Proteome changes in human kidney transplant biopsies with BK polyomavirus nephropathy versus stable grafts

Under transplant immunosuppression, BK polyomavirus can reactivate and replicate in renal tubular cells, causing cell lysis, interstitial inflammation and fibrosis. Formalin-fixed, paraffin-embedded biopsies with this nephropathy were compared with biopsies from stable grafts by label-free mass spectrometry of human proteins.

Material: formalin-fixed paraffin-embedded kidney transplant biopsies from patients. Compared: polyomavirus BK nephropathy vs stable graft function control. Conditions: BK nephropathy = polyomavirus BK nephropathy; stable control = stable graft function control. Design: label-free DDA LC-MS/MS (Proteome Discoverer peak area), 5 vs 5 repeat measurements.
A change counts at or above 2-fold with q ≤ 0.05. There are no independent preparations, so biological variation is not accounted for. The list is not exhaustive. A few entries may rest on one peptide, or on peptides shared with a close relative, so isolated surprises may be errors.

Of 1159 proteins compared, 149 were higher and 67 lower in “BK nephropathy” than in “stable control”.

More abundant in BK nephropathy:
Gene	Factor	q
EMC2	23x	0.02
XRCC5	17x	0.02
DDX6	11x	0.02
BASP1	9.2x	0.04
PLIN3	8.9x	0.04
SEPTIN11	8.4x	0.02
DDB1	8.2x	0.04
TLN1	7.8x	0.02
DCTN2	7.3x	0.02
LGALS3BP	7.1x	0.02
ARHGDIB	7x	0.04
CAVIN1	7x	0.01
LMNB1	6.5x	0.02
MARCKS	6.3x	0.02
HLA-DRA	6.3x	0.04
FUS	6.2x	0.03
HNRNPU	6.2x	0.003
IFITM1	6.2x	0.04
COL6A1	5.9x	0.02
GNB1	5.7x	0.03
ICAM1	5.5x	0.04
ANXA1	5.5x	0.009
COL1A2	5x	0.007
VIM	4.9x	0.008
SEC24C	4.9x	0.02
SND1	4.7x	0.01
RPL27A	4.7x	0.03
DDX17	4.6x	0.01
EIF4A2	4.5x	0.02
DDX39A	4.5x	0.03
HNRNPK	4.3x	0.008
LAMA5	4.3x	0.03
EIF4A1	4.3x	0.02
PDIA4	4.2x	0.01
COL6A3	4.2x	0.009
CORO1B	4.1x	0.02
SEPTIN9	3.8x	0.04
H2AC20	3.8x	0.04
ANXA6	3.7x	0.04
HNRNPA2B1	3.6x	0.04
DDX3X	3.6x	0.05
DDX39B	3.6x	0.03
RPSA	3.6x	0.02
TGFBI	3.5x	0.05
WDR1	3.5x	0.03
RPLP0	3.5x	0.02
HNRNPM	3.4x	0.02
FSCN1	3.4x	0.01
RPL22	3.3x	0.02
RPS3A	3.3x	0.03
GNAI3	3.2x	0.04
HNRNPA3	3.2x	0.01
DPYSL2	3.2x	0.02
LMNA	3.1x	0.009
ACTR2	3.1x	0.04
RPS3	3.1x	0.05
SRSF3	3x	0.03
YBX1	3x	0.03
RPL4	3x	0.02
RPS8	2.9x	0.04
NACA	2.9x	0.02
GSN	2.9x	0.03
HSP90B1	2.9x	0.02
ILF2	2.8x	0.02
SEPTIN7	2.8x	0.03
GNAI2	2.8x	0.02
SYNCRIP	2.8x	0.02
ANXA2	2.7x	0.02
SEC22B	2.7x	0.02
HSPA5	2.6x	0.02
KRT8	2.6x	0.02
COL18A1	2.4x	0.04
DARS1	2.3x	0.05
DDOST	2.3x	0.05
RPLP1	2.3x	0.05
HNRNPC	2.3x	0.05
ARPC2	2.2x	0.05
GANAB	2.2x	0.05
PDIA3	2.1x	0.05

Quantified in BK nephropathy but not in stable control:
Gene	Replicates detected
TUBB6	4/5
HLA-C	4/5
PSMB10	4/5
ARPC5	4/5
RALY	4/5
RPL26	4/5
CARS1	4/5
LTF	4/5
MZB1	4/5
FERMT3	4/5
MPO	4/5
PIGR	4/5
API5	4/5
STAT1	5/5
CTSG	4/5
S100A4	4/5
DPYSL3	4/5
TNC	5/5
FUBP1	5/5
F13A1	5/5
CD44	4/5
GIMAP4	4/5
ZYX	4/5
TOR1AIP1	4/5
YBX3	4/5
TWF2	5/5
RBM14	5/5
PTPRC	4/5
PRTN3	4/5
PDCD4	4/5
SAMHD1	5/5
CYRIB	4/5
RHOB	4/5
SERPINB9	4/5
IPO5	4/5
KHDRBS1	4/5
PSMC3	4/5
DNM2	4/5
AGRN	4/5
ANXA3	5/5
SRSF10	4/5
SWAP70	4/5
NAP1L1	4/5
TNFAIP8	4/5
PALLD	4/5
PAXX	4/5
VASP	4/5
ACOT9	5/5
LAMC1	4/5
AHNAK	5/5
SF3B3	4/5
TXNDC5	4/5
SAMM50	4/5
LSP1	4/5
SF3B4	4/5
SORBS2	4/5
ESYT1	5/5
PML	4/5
SNRNP70	4/5
HNRNPUL1	5/5
EIF3C	4/5
RBM39	4/5
EPB41L2	5/5
KANK2	5/5
MNDA	4/5
ATP2A1	4/5
RECQL	5/5
PSMB9	4/5
ITGAV	4/5
B2M	4/5

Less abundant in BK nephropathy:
Gene	Factor	q
CALB1	17x	0.002
DDC	12x	0.01
SLC25A10	9.9x	0.01
PSMB5	8.6x	0.01
GSTA1	7.3x	0.008
HAAO	7x	0.008
ISOC2	6.8x	0.02
AK4	6.5x	0.01
DCXR	6.4x	0.005
NDUFV1	6x	0.03
KHK	5.4x	0.03
TKFC	5.2x	0.04
FBP1	5.1x	0.02
C11orf54	5x	0.01
CRYM	5x	0.01
NDUFS8	4.9x	0.009
HBD	4.8x	0.01
NDUFA9	4.7x	0.01
CRYL1	4.7x	0.008
CYB5A	4.3x	0.03
ABAT	4.3x	0.02
HBA1	4.3x	0.005
CA1	4.2x	0.01
HBB	4.1x	0.005
AKR7A3	4x	0.04
MTCH2	4x	0.01
GLYAT	3.8x	0.04
GALM	3.7x	0.02
CRAT	3.7x	0.03
QPRT	3.7x	0.02
AKR1A1	3.7x	0.01
CYB5R1	3.6x	0.02
PGRMC1	3.5x	0.03
MTARC2	3.5x	0.02
CKB	3.5x	0.02
CA2	3.5x	0.01
FABP3	3.5x	0.009
ATP5MF	3.3x	0.02
PNP	3.3x	0.02
SLC27A2	3.3x	0.04
ACY1	3.2x	0.02
GOT1	3.1x	0.01
AK2	3.1x	0.01
ATP5PB	3.1x	0.02
PTGR1	3.1x	0.02
PCCB	3x	0.04
GPD1	2.9x	0.03
DPEP1	2.9x	0.02
PBLD	2.9x	0.02
PCK2	2.9x	0.05
NAT8	2.9x	0.05
NDUFS7	2.8x	0.04
ALDH8A1	2.7x	0.04
SELENBP1	2.6x	0.04
UGT2A3	2.6x	0.05
HOGA1	2.6x	0.04
ATP5MG	2.6x	0.02
ACADM	2.6x	0.04
UQCRFS1	2.6x	0.02
ATP6V1E1	2.4x	0.04
ATP6V1G1	2.3x	0.04
GLUD1	2.2x	0.05
TF	2.2x	0.03
CLIC4	2.2x	0.04
UGDH	2.2x	0.04
COX4I1	2.2x	0.04
MDH1	2.1x	0.04

Higher levels of antigen-presentation and immune proteins (HLA-DRA, HLA-C, ICAM1, IFITM1, the immunoproteasome subunit PSMB10, the plasma-cell protein MZB1, myeloperoxidase) sit alongside lower levels of tubular metabolic and respiratory-chain enzymes. This points to a changed cell make-up, with infiltrating leukocytes replacing tubular epithelium, rather than only changes within individual cells. Rejection biopsies share part of this pattern.